CG5721, Armadillo repeat-containing protein 6 homolog, Drosophila melanogaster

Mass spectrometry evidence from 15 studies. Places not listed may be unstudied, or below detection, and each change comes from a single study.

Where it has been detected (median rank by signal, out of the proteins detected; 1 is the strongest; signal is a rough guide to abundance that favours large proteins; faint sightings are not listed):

  preblastoderm embryo extract  #390 of 2500 (1 study)
  embryo  #480 of 1600 (1 study)
  testis  #1000 of 5700 (1 study)
  prepupa  #1300 of 6900 (1 study)
  S2 cells  #730 of 1400 (1 study)
  S2 cells (Drosophila melanogaster with Cricket paralysis virus)  #740 of 1400 (1 study)
  midgut  #890 of 1900 (2 studies, 830 to 960)
  whole body  #1500 of 4900 (2 studies, 930 to 2100)
  S2R+ cells  #1600 of 4200 (1 study)
  head  #1800 of 5300 (3 studies, 1800 to 2700)
  larva  #1900 of 5100 (2 studies, 1800 to 2000)
  flight muscle  #1400 of 2200 (1 study)

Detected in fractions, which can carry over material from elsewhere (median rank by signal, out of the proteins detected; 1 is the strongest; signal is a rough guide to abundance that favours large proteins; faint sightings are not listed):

  L2-4 cells, cytoplasm  #480 of 3300 (1 study)
  L2-4 cells, membranes  #740 of 3900 (1 study)
  L2-4 cells, soluble nuclear extract  #1100 of 3800 (1 study)
  L2-4 cells, chromatin  #1000 of 3400 (1 study)